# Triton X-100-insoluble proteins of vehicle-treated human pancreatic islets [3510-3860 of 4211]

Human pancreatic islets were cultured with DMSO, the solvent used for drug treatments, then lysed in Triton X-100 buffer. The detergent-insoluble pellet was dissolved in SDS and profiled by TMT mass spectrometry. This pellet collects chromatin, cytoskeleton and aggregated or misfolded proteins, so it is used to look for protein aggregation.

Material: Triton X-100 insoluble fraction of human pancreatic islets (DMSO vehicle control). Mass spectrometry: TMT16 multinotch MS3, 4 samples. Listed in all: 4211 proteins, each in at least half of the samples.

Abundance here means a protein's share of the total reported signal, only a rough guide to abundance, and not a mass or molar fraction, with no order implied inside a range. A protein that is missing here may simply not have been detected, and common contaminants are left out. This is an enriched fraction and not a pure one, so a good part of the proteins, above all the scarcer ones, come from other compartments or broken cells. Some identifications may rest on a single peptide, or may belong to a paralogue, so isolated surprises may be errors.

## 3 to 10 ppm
ADGRG1 (Adhesion G-protein coupled receptor G1): annotated in: cell membrane and secreted; ATF3 (Cyclic AMP-dependent transcription factor ATF-3): annotated in: nucleus; BAHD1 (Bromo adjacent homology domain-containing 1 protein): annotated in: nucleus and chromosome; BAZ1A (Bromodomain adjacent to zinc finger domain protein 1A): annotated in: nucleus; BPNT1 (3'(2'),5'-bisphosphate nucleotidase 1); CAMKK1 (Calcium/calmodulin-dependent protein kinase kinase 1): annotated in: cytoplasm and nucleus; CAPN13 (Calpain-13); CCDC61 (Centrosomal protein CCDC61): annotated in: cytoplasm and cytoskeleton.
CEP128 (Centrosomal protein of 128 kDa): annotated in: cytoplasm and cytoskeleton; CETN3 (Centrin-3): annotated in: cytoplasm and cytoskeleton; CLPP (ATP-dependent Clp protease proteolytic subunit, mitochondrial): annotated in: mitochondrion; CPEB2 (Cytoplasmic polyadenylation element-binding protein 2): annotated in: cytoplasm; CRACD (Capping protein-inhibiting regulator of actin dynamics): annotated in: cytoplasm and cytosol; DDT (D-dopachrome decarboxylase): annotated in: cytoplasm; DHX29 (ATP-dependent RNA helicase DHX29): annotated in: cytoplasm; DMD (Dystrophin): annotated in: cell membrane and sarcolemma.
DTNB (Dystrobrevin beta): annotated in: cytoplasm and postsynaptic density; EIF2B5 (Translation initiation factor eIF2B subunit epsilon): annotated in: cytoplasm and cytosol; EMC3 (ER membrane protein complex subunit 3): annotated in: endoplasmic reticulum; EXOC7 (Exocyst complex component 7): annotated in: cytoplasm and cytosol; GFUS (GDP-L-fucose synthase); HS1BP3 (HCLS1-binding protein 3); ITGAV (Integrin alpha-V): annotated in: cell membrane and cell junction; JADE1 (Protein Jade-1): annotated in: nucleus and chromosome.
KAT2B (Histone acetyltransferase KAT2B): annotated in: nucleus and cytoplasm; KLHL15 (Kelch-like protein 15): annotated in: nucleus; KMT5A (N-lysine methyltransferase KMT5A): annotated in: nucleus and chromosome; LCLAT1 (Lysocardiolipin acyltransferase 1): annotated in: endoplasmic reticulum; MARCKSL1 (MARCKS-related protein): annotated in: cytoplasm and cytoskeleton; MEX3A (RNA-binding protein MEX3A): annotated in: cytoplasm and nucleus; MIA2 (Melanoma inhibitory activity protein 2): annotated in: endoplasmic reticulum; MOB1B (MOB kinase activator 1B): annotated in: cytoplasm and nucleus.
MRPL1 (Large ribosomal subunit protein uL1m): annotated in: mitochondrion; MRPL33 (Large ribosomal subunit protein bL33m): annotated in: mitochondrion; MRPS16 (Small ribosomal subunit protein bS16m): annotated in: mitochondrion; MRRF (Ribosome-recycling factor, mitochondrial): annotated in: mitochondrion; NAA15 (N-alpha-acetyltransferase 15, NatA auxiliary subunit): annotated in: cytoplasm and nucleus; NABP2 (SOSS complex subunit B1): annotated in: nucleus; NIT2 (Omega-amidase NIT2): annotated in: cytoplasm; NNMT (Nicotinamide N-methyltransferase): annotated in: cytoplasm.
NPY (Pro-neuropeptide Y): annotated in: secreted and cytoplasmic vesicle; PKN2 (Serine/threonine-protein kinase N2): annotated in: cytoplasm and nucleus; POTEF (POTE ankyrin domain family member F): annotated in: cytoplasm and cell cortex; PRR12 (Proline-rich protein 12): annotated in: nucleus and postsynaptic density; PSMB4 (Proteasome subunit beta type-4): annotated in: cytoplasm and nucleus; PTPN1 (Tyrosine-protein phosphatase non-receptor type 1): annotated in: endoplasmic reticulum; RB1 (Retinoblastoma-associated protein): annotated in: nucleus and cytoplasm; RFC3 (Replication factor C subunit 3): annotated in: nucleus.
RRAS (Ras-related protein R-Ras): annotated in: cell membrane; SBF1 (Myotubularin-related protein 5): annotated in: cytoplasm and perinuclear region; SEPTIN9 (Septin-9): annotated in: cytoplasm and cytoskeleton; SLC7A2 (Cationic amino acid transporter 2): annotated in: cell membrane; SMAD4 (Mothers against decapentaplegic homolog 4): annotated in: cytoplasm and nucleus; TADA2A (Transcriptional adapter 2-alpha): annotated in: nucleus and chromosome; TAF8 (Transcription initiation factor TFIID subunit 8): annotated in: nucleus and cytoplasm; TFPT (TCF3 fusion partner): annotated in: nucleus.
TMED1 (Transmembrane emp24 domain-containing protein 1): annotated in: cell membrane and endoplasmic reticulum; TOMM7 (Mitochondrial import receptor subunit TOM7 homolog): annotated in: mitochondrion; TOP3B (DNA topoisomerase 3-beta-1); USP47 (Ubiquitin carboxyl-terminal hydrolase 47): annotated in: cytoplasm; VPS11 (Vacuolar protein sorting-associated protein 11 homolog): annotated in: endosome and late endosome membrane; YTHDC2 (3'-5' RNA helicase YTHDC2): annotated in: cytoplasm and perinuclear region; ZBTB7B (Zinc finger and BTB domain-containing protein 7B): annotated in: nucleus.

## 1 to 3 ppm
A6NNC1 (Putative POM121-like protein 1-like): annotated in: membrane; ABCB6 (ATP-binding cassette sub-family B member 6): annotated in: cell membrane and mitochondrion; ABCC1 (Multidrug resistance-associated protein 1): annotated in: cell membrane and basolateral cell membrane; ABCD1 (ATP-binding cassette sub-family D member 1): annotated in: peroxisome and mitochondrion; ABCF3 (ATP-binding cassette sub-family F member 3); ABTB3 (Ankyrin repeat- and BTB/POZ domain-containing protein 3): annotated in: membrane; ACTR6 (Actin-related protein 6): annotated in: cytoplasm and cytoskeleton; ACTR8 (Actin-related protein 8): annotated in: nucleus and chromosome; AGPAT1 (1-acyl-sn-glycerol-3-phosphate acyltransferase alpha): annotated in: endoplasmic reticulum; AIFM2 (Ferroptosis suppressor protein 1): annotated in: lipid droplet and cell membrane; AK4 (Adenylate kinase 4, mitochondrial): annotated in: mitochondrion; AKR7A3 (Aldo-keto reductase family 7 member A3): annotated in: cytoplasm; AMOTL1 (Angiomotin-like protein 1): annotated in: cell junction and tight junction.
ANKRD12 (Ankyrin repeat domain-containing protein 12): annotated in: nucleus; ANP32B (Acidic leucine-rich nuclear phosphoprotein 32 family member B): annotated in: nucleus and cytoplasm; ANXA9 (Annexin A9); APLP2 (Amyloid beta precursor like protein 2): annotated in: cell membrane and nucleus; ARB2A (Cotranscriptional regulator ARB2A): annotated in: nucleus and cytoplasm; ARHGAP32 (Rho GTPase-activating protein 32): annotated in: postsynaptic density and cell projection; ARHGAP5 (Rho GTPase-activating protein 5): annotated in: cytoplasm and cell membrane; ARHGEF1 (Rho guanine nucleotide exchange factor 1): annotated in: cytoplasm and membrane; ARL6IP5 (PRA1 family protein 3): annotated in: endoplasmic reticulum and cell membrane; ARSB (Arylsulfatase B): annotated in: lysosome and cell surface; ATL1 (Atlastin-1): annotated in: endoplasmic reticulum and Golgi; ATXN10 (Ataxin-10): annotated in: cytoplasm and perinuclear region; AUP1 (Lipid droplet-regulating VLDL assembly factor AUP1): annotated in: endoplasmic reticulum and lipid droplet.
B4GALNT3 (Beta-1,4-N-acetylgalactosaminyltransferase 3): annotated in: Golgi; BCR (Breakpoint cluster region protein): annotated in: postsynaptic density and cell projection; BMAL1 (Basic helix-loop-helix ARNT-like protein 1): annotated in: nucleus and cytoplasm; BRWD1 (Bromodomain and WD repeat-containing protein 1): annotated in: cytoplasm and nucleus; C6orf120 (UPF0669 protein C6orf120): annotated in: secreted; CA2 (Carbonic anhydrase 2): annotated in: cytoplasm and cell membrane; CAND2 (Cullin-associated NEDD8-dissociated protein 2): annotated in: nucleus; CAPG (Macrophage-capping protein): annotated in: nucleus and cytoplasm; CASZ1 (Zinc finger protein castor homolog 1): annotated in: nucleus; CBX4 (E3 SUMO-protein ligase CBX4): annotated in: nucleus; CCNT2 (Cyclin-T2): annotated in: cytoplasm and perinuclear region; CDH2 (Cadherin-2): annotated in: cell membrane and sarcolemma; CEP164 (Centrosomal protein of 164 kDa): annotated in: cytoplasm and cytoskeleton.
CEP192 (Centrosomal protein of 192 kDa): annotated in: cytoplasm and cytoskeleton; CERS2 (Ceramide synthase 2): annotated in: endoplasmic reticulum; CERS6 (Ceramide synthase 6): annotated in: endoplasmic reticulum; CHORDC1 (Cysteine and histidine-rich domain-containing protein 1); CHP1 (Calcineurin B homologous protein 1): annotated in: nucleus and cytoplasm; CLDND1 (Claudin domain-containing protein 1): annotated in: cell junction and tight junction; CLGN (Calmegin): annotated in: endoplasmic reticulum; CLIC5 (Chloride intracellular channel protein 5): annotated in: cytoplasm and cytoskeleton; CLK2 (Dual specificity protein kinase CLK2): annotated in: nucleus; CLOCK (Circadian locomoter output cycles protein kaput): annotated in: nucleus and cytoplasm; CMTR1 (Cap-specific mRNA (nucleoside-2'-O-)-methyltransferase 1): annotated in: nucleus; CNN2 (Calponin-2); CNOT10 (CCR4-NOT transcription complex subunit 10): annotated in: cytoplasm and nucleus.
CNOT2 (CCR4-NOT transcription complex subunit 2): annotated in: cytoplasm and nucleus; COL28A1 (Collagen alpha-1(XXVIII) chain): annotated in: secreted and extracellular space; COL5A3 (Collagen alpha-3(V) chain): annotated in: secreted and extracellular space; COMMD8 (COMM domain-containing protein 8): annotated in: cytoplasm and nucleus; COPE (Coatomer subunit epsilon): annotated in: cytoplasm and Golgi; COPG2 (Coatomer subunit gamma-2): annotated in: cytoplasm and cytosol; COQ9 (Ubiquinone biosynthesis protein COQ9, mitochondrial): annotated in: mitochondrion; CPA2 (Carboxypeptidase A2): annotated in: secreted; CPEB3 (Cytoplasmic polyadenylation element-binding protein 3): annotated in: cytoplasm and nucleus; CRK (Adapter molecule crk): annotated in: cytoplasm and cell membrane; CTSH (Pro-cathepsin H): annotated in: lysosome; CTTNBP2NL (CTTNBP2 N-terminal-like protein): annotated in: cell projection and lamellipodium; DACH1 (Dachshund homolog 1): annotated in: nucleus.
DAXX (Death domain-associated protein 6): annotated in: cytoplasm and nucleus; DDX49 (Probable ATP-dependent RNA helicase DDX49): annotated in: nucleus and nucleolus; DENND1A (DENN domain-containing protein 1A): annotated in: cytoplasmic vesicle and clathrin-coated vesicle membrane; DERA (Deoxyribose-phosphate aldolase): annotated in: cytoplasm and cytoplasmic granule; DHRS7 (Dehydrogenase/reductase SDR family member 7): annotated in: endoplasmic reticulum; DIPK2A (Divergent protein kinase domain 2A): annotated in: cytoplasmic vesicle and copi-coated vesicle; DNAJC16 (DnaJ homolog subfamily C member 16): annotated in: endoplasmic reticulum; DNAJC7 (DnaJ homolog subfamily C member 7): annotated in: cytoplasm and nucleus; DNPH1 (5-hydroxymethyl-dUMP N-hydrolase): annotated in: cytoplasm and nucleus; DUSP23 (Dual specificity protein phosphatase 23): annotated in: cytoplasm and cytosol; DUSP26 (Dual specificity protein phosphatase 26): annotated in: cytoplasm and nucleus; DUT (Deoxyuridine 5'-triphosphate nucleotidohydrolase, mitochondrial): annotated in: nucleus and mitochondrion; EEPD1 (Endonuclease/exonuclease/phosphatase family domain-containing protein 1).
EFL1 (Elongation factor-like GTPase 1); EFNA5 (Ephrin-A5): annotated in: cell membrane and membrane; EHHADH (Peroxisomal bifunctional enzyme): annotated in: peroxisome; ELP1 (Elongator complex protein 1): annotated in: cytoplasm and nucleus; EMC2 (ER membrane protein complex subunit 2): annotated in: endoplasmic reticulum; EPC2 (Enhancer of polycomb homolog 2): annotated in: nucleus; ERAP1 (Endoplasmic reticulum aminopeptidase 1): annotated in: endoplasmic reticulum; ERCC6 (DNA excision repair protein ERCC-6): annotated in: nucleus and chromosome; ERGIC1 (Endoplasmic reticulum-Golgi intermediate compartment protein 1): annotated in: endoplasmic reticulum and Golgi; ETHE1 (Persulfide dioxygenase ETHE1, mitochondrial): annotated in: cytoplasm and nucleus; EXOC2 (Exocyst complex component 2): annotated in: midbody and midbody ring; FAAH2 (Fatty-acid amide hydrolase 2): annotated in: membrane and lipid droplet; FAM50A (Protein FAM50A): annotated in: nucleus.
FBLN7 (Fibulin-7): annotated in: secreted and extracellular space; FBXO28 (F-box only protein 28): annotated in: chromosome and centromere; FCF1 (rRNA-processing protein FCF1 homolog): annotated in: nucleus and nucleolus; FGL2 (Fibroleukin): annotated in: secreted; FHIP2A (FHF complex subunit HOOK interacting protein 2A); FIZ1 (Flt3-interacting zinc finger protein 1): annotated in: cytoplasm and nucleus; FNDC3B (Fibronectin type III domain-containing protein 3B): annotated in: membrane; FOSB (Protein FosB): annotated in: nucleus; FRMD8P1 (Putative FERM domain-containing protein FRMD8P1); FUCA1 (Tissue alpha-L-fucosidase): annotated in: lysosome; FYB2 (FYN-binding protein 2): annotated in: membrane raft; FYN (Tyrosine-protein kinase Fyn): annotated in: cytoplasm and nucleus; GALNT1 (Polypeptide N-acetylgalactosaminyltransferase 1): annotated in: Golgi and secreted.
GCA (Grancalcin): annotated in: cytoplasm and cytoplasmic granule membrane; GDI1 (Rab GDP dissociation inhibitor alpha): annotated in: cytoplasm and Golgi; GFM2 (Ribosome-releasing factor 2, mitochondrial): annotated in: mitochondrion; GLT8D1 (Glycosyltransferase 8 domain-containing protein 1): annotated in: membrane; GMFG (Glia maturation factor gamma); GOLPH3 (Golgi phosphoprotein 3): annotated in: Golgi and mitochondrion; GPC4 (Glypican-4): annotated in: cell membrane and secreted; GTF2B (Transcription initiation factor IIB): annotated in: nucleus and chromosome; GUK1 (Guanylate kinase): annotated in: photoreceptor inner segment and cytoplasm; H3C1 (Histone H3.1): annotated in: nucleus and chromosome; HCLS1 (Hematopoietic lineage cell-specific protein): annotated in: membrane and cytoplasm; HECW2 (E3 ubiquitin-protein ligase HECW2): annotated in: cytoplasm and cytoskeleton; HLCS (Biotin--protein ligase): annotated in: cytoplasm and mitochondrion.
HOMER3 (Homer protein homolog 3): annotated in: cytoplasm and postsynaptic density; HP (Haptoglobin): annotated in: secreted; HSDL1 (Inactive hydroxysteroid dehydrogenase-like protein 1): annotated in: mitochondrion; IGHMBP2 (DNA-binding protein SMUBP-2): annotated in: nucleus and cytoplasm; IRF2BP2 (Interferon regulatory factor 2-binding protein 2): annotated in: cytoplasm and nucleus; ISOC1 (Isochorismatase domain-containing protein 1); ITM2C (Integral membrane protein 2C): annotated in: lysosome and cell membrane; KAT14 (Cysteine-rich protein 2-binding protein): annotated in: nucleus and cytoplasm; KCNB2 (Potassium voltage-gated channel subfamily B member 2): annotated in: cell membrane and perikaryon; KCTD10 (BTB/POZ domain-containing adapter for CUL3-mediated RhoA degradation protein 3): annotated in: nucleus; KDM5B (Lysine-specific demethylase 5B): annotated in: nucleus; KDM6B (Lysine-specific demethylase 6B): annotated in: nucleus; KEAP1 (Kelch-like ECH-associated protein 1): annotated in: cytoplasm and nucleus.
KMT2D (Histone-lysine N-methyltransferase 2D): annotated in: nucleus; L3MBTL3 (Lethal(3)malignant brain tumor-like protein 3): annotated in: nucleus; LARS2 (Leucine--tRNA ligase, mitochondrial): annotated in: mitochondrion; LDHB (L-lactate dehydrogenase B chain): annotated in: cytoplasm and mitochondrion; LOXL3 (Lysyl oxidase homolog 3): annotated in: secreted and extracellular space; LPCAT1 (Lysophosphatidylcholine acyltransferase 1): annotated in: endoplasmic reticulum and Golgi; LPIN1 (Phosphatidate phosphatase LPIN1): annotated in: cytoplasm and cytosol; LRCH1 (Leucine-rich repeat and calponin homology domain-containing protein 1): annotated in: cytoplasm; LRRC41 (Leucine-rich repeat-containing protein 41); LRWD1 (Leucine-rich repeat and WD repeat-containing protein 1): annotated in: nucleus and chromosome; MAMDC2 (MAM domain-containing protein 2): annotated in: secreted and extracellular space; MCAT (Malonyl-CoA-acyl carrier protein transacylase, mitochondrial): annotated in: mitochondrion; MED4 (Mediator of RNA polymerase II transcription subunit 4): annotated in: nucleus.
METTL3 (N(6)-adenosine-methyltransferase catalytic subunit METTL3): annotated in: nucleus and cytoplasm; MIS12 (Protein MIS12 homolog): annotated in: chromosome and centromere; MROH1 (Maestro heat-like repeat-containing protein family member 1): annotated in: lysosome; MRPL13 (Large ribosomal subunit protein uL13m): annotated in: mitochondrion; MRPL20 (Large ribosomal subunit protein bL20m): annotated in: mitochondrion; MRPL22 (Large ribosomal subunit protein uL22m): annotated in: mitochondrion; MRPS11 (Small ribosomal subunit protein uS11m): annotated in: mitochondrion; MSL1 (Male-specific lethal 1 homolog): annotated in: nucleus and nucleoplasm; MSL3B (MSL complex subunit 3B): annotated in: nucleus; MT-ND3 (NADH-ubiquinone oxidoreductase chain 3): annotated in: mitochondrion; MYO10 (Unconventional myosin-X): annotated in: cytoplasm and cytosol; MYO1G (Unconventional myosin-Ig): annotated in: cell membrane and cell projection; MYO3A (Myosin-IIIa): annotated in: cytoplasm and cytoskeleton.
NCBP2AS2 (Protein NCBP2AS2); NCOA4 (Nuclear receptor coactivator 4): annotated in: cytoplasmic vesicle and autophagosome; NDUFC1 (NADH dehydrogenase [ubiquinone] 1 subunit C1, mitochondrial): annotated in: mitochondrion; NEK1 (Serine/threonine-protein kinase Nek1): annotated in: nucleus and cytoplasm; NEURL4 (Neuralized-like protein 4): annotated in: cytoplasm and cytoskeleton; NHERF2 (Na(+)/H(+) exchange regulatory cofactor NHE-RF2): annotated in: endomembrane system and nucleus; NKIRAS2 (NF-kappa-B inhibitor-interacting Ras-like protein 2): annotated in: cytoplasm; NMT1 (Glycylpeptide N-tetradecanoyltransferase 1): annotated in: cytoplasm and cytosol; NOS3 (Nitric oxide synthase 3): annotated in: cell membrane and membrane; NOSIP (Nitric oxide synthase-interacting protein): annotated in: cytoplasm and nucleus; NPAT (Protein NPAT): annotated in: nucleus and cajal body; NPDC1 (Neural proliferation differentiation and control protein 1): annotated in: membrane; NRDE2 (Nuclear exosome regulator NRDE2): annotated in: nucleus and nucleolus.
NRP1 (Neuropilin-1): annotated in: secreted and mitochondrion; NYAP1 (Neuronal tyrosine-phosphorylated phosphoinositide-3-kinase adapter 1); OPTN (Optineurin): annotated in: cytoplasm and perinuclear region; P4HA1 (Prolyl 4-hydroxylase subunit alpha-1): annotated in: endoplasmic reticulum; P4HA2 (Prolyl 4-hydroxylase subunit alpha-2): annotated in: endoplasmic reticulum; PAPPA2 (Pappalysin-2): annotated in: secreted; PARS2 (Probable proline--tRNA ligase, mitochondrial): annotated in: mitochondrion; PARVB (Beta-parvin): annotated in: cell junction and focal adhesion; PAXIP1 (PAX-interacting protein 1): annotated in: nucleus and chromosome; PCGF1 (Polycomb group RING finger protein 1): annotated in: nucleus; PCGF2 (Polycomb group RING finger protein 2): annotated in: nucleus; PDP1 ([Pyruvate dehydrogenase [acetyl-transferring]]-phosphatase 1, mitochondrial): annotated in: mitochondrion; PHKA1 (Phosphorylase b kinase regulatory subunit alpha, skeletal muscle isoform): annotated in: cell membrane.
PIP4K2B (Phosphatidylinositol 5-phosphate 4-kinase type-2 beta): annotated in: endoplasmic reticulum and cell membrane; PLAA (Phospholipase A-2-activating protein): annotated in: nucleus and cytoplasm; POGLUT1 (Protein O-glucosyltransferase 1): annotated in: endoplasmic reticulum; POLK (DNA polymerase kappa): annotated in: nucleus; POMGNT2 (Protein O-linked-mannose beta-1,4-N-acetylglucosaminyltransferase 2): annotated in: endoplasmic reticulum; PON1 (Serum paraoxonase/arylesterase 1): annotated in: secreted and extracellular space; PON3 (Serum paraoxonase/lactonase 3): annotated in: secreted and extracellular space; PPM1K (Protein phosphatase Mn(2+)-dependent 1K): annotated in: mitochondrion; PPOX (Protoporphyrinogen oxidase): annotated in: mitochondrion; PPP2R5B (Serine/threonine-protein phosphatase 2A 56 kDa regulatory subunit beta isoform): annotated in: cytoplasm; PREPL (Prolyl endopeptidase-like): annotated in: cytoplasm and cytosol; PRKAB2 (5'-AMP-activated protein kinase subunit beta-2); PSD (PH and SEC7 domain-containing protein 1): annotated in: cell membrane and cell projection.
PSME3 (Proteasome activator complex subunit 3): annotated in: nucleus and cytoplasm; PTP4A3 (Protein tyrosine phosphatase type IVA 3): annotated in: cell membrane and early endosome; PUS1 (Pseudouridylate synthase 1 homolog): annotated in: mitochondrion and nucleus; RAB32 (Ras-related protein Rab-32): annotated in: mitochondrion and cytoplasmic vesicle; RAB3A (Ras-related protein Rab-3A): annotated in: cytoplasm and cytosol; RANBP9 (Ran-binding protein 9): annotated in: cytoplasm and nucleus; RBFA (Putative ribosome-binding factor A, mitochondrial): annotated in: mitochondrion; REEP4 (Receptor expression-enhancing protein 4): annotated in: endoplasmic reticulum; RIC8A (Chaperone Ric-8A): annotated in: cytoplasm and cell cortex; RIMS2 (Regulating synaptic membrane exocytosis protein 2): annotated in: cell membrane and synapse; RIPOR1 (Rho family-interacting cell polarization regulator 1): annotated in: cytoplasm and Golgi; RNGTT (mRNA-capping enzyme): annotated in: nucleus; RNPEP (Aminopeptidase B): annotated in: secreted.
RO60 (RNA-binding protein RO60): annotated in: cytoplasm; RSPRY1 (RING finger and SPRY domain-containing protein 1): annotated in: secreted; RSRC1 (Serine/Arginine-related protein 53): annotated in: nucleus and cytoplasm; RXRB (Retinoic acid receptor RXR-beta): annotated in: nucleus and cytoplasm; SAV1 (Protein salvador homolog 1): annotated in: nucleus and cytoplasm; SCYL1 (N-terminal kinase-like protein): annotated in: cytoplasm and cytoskeleton; SEL1L (Protein sel-1 homolog 1): annotated in: endoplasmic reticulum; SEPTIN11 (Septin-11): annotated in: cytoplasm and cytoskeleton; SH3BGRL (Adapter SH3BGRL): annotated in: cytoplasm and cytosol; SH3GLB2 (Endophilin-B2): annotated in: cytoplasm; SIGMAR1 (Sigma non-opioid intracellular receptor 1): annotated in: nucleus and cytoplasmic vesicle; SIPA1 (Signal-induced proliferation-associated protein 1): annotated in: nucleus and cytoplasm; SIRT6 (NAD-dependent protein deacylase sirtuin-6): annotated in: nucleus and chromosome.
SKIC2 (Superkiller complex protein 2): annotated in: nucleus and cytoplasm; SLC27A3 (Long-chain fatty acid transport protein 3): annotated in: mitochondrion; SLC37A4 (Glucose-6-phosphate exchanger SLC37A4): annotated in: endoplasmic reticulum; SLC4A7 (Sodium bicarbonate cotransporter 3): annotated in: basolateral cell membrane and apical cell membrane; SLC8A2 (Sodium/calcium exchanger 2): annotated in: cell membrane and basolateral cell membrane; SMAD3 (Mothers against decapentaplegic homolog 3): annotated in: cytoplasm and nucleus; SMPD3 (Sphingomyelin phosphodiesterase 3): annotated in: Golgi and cell membrane; SNRNP48 (U11/U12 small nuclear ribonucleoprotein 48 kDa protein): annotated in: nucleus; SP1 (Transcription factor Sp1): annotated in: nucleus and cytoplasm; SP140L (Nuclear body protein SP140-like protein); STAM2 (Signal transducing adapter molecule 2): annotated in: cytoplasm and early endosome membrane; STAT5B (Signal transducer and activator of transcription 5B): annotated in: cytoplasm and nucleus; STIM1 (Stromal interaction molecule 1): annotated in: cell membrane and endoplasmic reticulum.
STK3 (Serine/threonine-protein kinase 3): annotated in: cytoplasm and nucleus; SYNJ1 (Synaptojanin-1): annotated in: cytoplasm and perinuclear region; SYNJ2BP (Synaptojanin-2-binding protein): annotated in: mitochondrion; SYPL1 (Synaptophysin-like protein 1): annotated in: cytoplasmic vesicle membrane and melanosome; SYT13 (Synaptotagmin-13): annotated in: membrane; TAF13 (Transcription initiation factor TFIID subunit 13): annotated in: nucleus; TAF9B (Transcription initiation factor TFIID subunit 9B): annotated in: nucleus; TAMM41 (Phosphatidate cytidylyltransferase, mitochondrial): annotated in: mitochondrion; TAPT1 (Transmembrane anterior posterior transformation protein 1 homolog): annotated in: cytoplasm and cytoskeleton; TBC1D9B (TBC1 domain family member 9B): annotated in: membrane; TBK1 (Serine/threonine-protein kinase TBK1): annotated in: cytoplasm; TFPI2 (Tissue factor pathway inhibitor 2): annotated in: secreted; TIMM10 (Mitochondrial import inner membrane translocase subunit Tim10): annotated in: mitochondrion.
TMEM163 (Transmembrane protein 163): annotated in: cytoplasmic vesicle and secretory vesicle; TMEM165 (Putative divalent cation/proton antiporter TMEM165): annotated in: Golgi; TMEM231 (Transmembrane protein 231): annotated in: cell projection and cilium membrane; TMEM63C (Osmosensitive cation channel TMEM63C): annotated in: endoplasmic reticulum and cell membrane; TMPRSS4 (Transmembrane protease serine 4): annotated in: cell membrane and secreted; TMUB1 (Transmembrane and ubiquitin-like domain-containing protein 1): annotated in: membrane and postsynaptic cell membrane; TNFSF10 (Tumor necrosis factor ligand superfamily member 10): annotated in: cell membrane and secreted; TP53RK (EKC/KEOPS complex subunit TP53RK): annotated in: cytoplasm and nucleus; TPD52L2 (Tumor protein D54); TRAPPC4 (Trafficking protein particle complex subunit 4): annotated in: postsynaptic cell membrane and Golgi; TRIM21 (E3 ubiquitin-protein ligase TRIM21): annotated in: cytoplasm and cytoplasmic vesicle; TRIM26 (Tripartite motif-containing protein 26): annotated in: cytoplasm and nucleus; TRIM47 (E3 ubiquitin-protein ligase TRIM47): annotated in: cytoplasm and nucleus.
TRNT1 (CCA tRNA nucleotidyltransferase 1, mitochondrial): annotated in: mitochondrion and cytoplasm; TST (Thiosulfate sulfurtransferase): annotated in: mitochondrion; TTC13 (Tetratricopeptide repeat protein 13); TTC17 (Tetratricopeptide repeat protein 17): annotated in: cytoplasm and cell membrane; TXLNA (Alpha-taxilin); UBE2L5 (Ubiquitin-conjugating enzyme E2 L5); VAV2 (Guanine nucleotide exchange factor VAV2); VBP1 (Prefoldin subunit 3): annotated in: cytoplasm and nucleus; VPS16 (Vacuolar protein sorting-associated protein 16 homolog): annotated in: late endosome membrane and lysosome; VPS26B (Vacuolar protein sorting-associated protein 26B): annotated in: cytoplasm and membrane; VPS33A (Vacuolar protein sorting-associated protein 33A): annotated in: cytoplasmic vesicle and late endosome membrane; VPS33B (Vacuolar protein sorting-associated protein 33B): annotated in: late endosome membrane and lysosome; VPS37B (Vacuolar protein sorting-associated protein 37B): annotated in: late endosome membrane.
WBP2 (WW domain-binding protein 2): annotated in: cytoplasm and nucleus; WBP4 (WW domain-binding protein 4): annotated in: nucleus; WRAP73 (WD repeat-containing protein WRAP73): annotated in: cytoplasm and cytoskeleton; XPOT (Exportin-T): annotated in: nucleus and cytoplasm; ZBTB40 (Zinc finger and BTB domain-containing protein 40): annotated in: nucleus; ZFP91 (E3 ubiquitin-protein ligase ZFP91): annotated in: nucleus; ZFY (Zinc finger Y-chromosomal protein): annotated in: nucleus; ZNF362 (Zinc finger protein 362): annotated in: nucleus; ZNF462 (Zinc finger protein 462): annotated in: nucleus; ZNF532 (Zinc finger protein 532): annotated in: nucleus; ZNF574 (Zinc finger protein 574): annotated in: nucleus; ZNF597 (Zinc finger protein 597): annotated in: nucleus; ZNF644 (Zinc finger protein 644): annotated in: nucleus.
ZNF740 (Zinc finger protein 740): annotated in: nucleus; ZNF830 (Zinc finger protein 830): annotated in: nucleus and chromosome.